id:ibd3446 – Uncharacterized protein LOC445063, Danio rerio

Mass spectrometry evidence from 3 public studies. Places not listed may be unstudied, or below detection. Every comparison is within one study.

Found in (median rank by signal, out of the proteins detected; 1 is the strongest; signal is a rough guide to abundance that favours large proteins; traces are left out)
* larval trunk  #2300 of 5700 (1 study)
* embryo  #2700 of 7700 (1 study)
* larva  #4100 of 6000 (1 study)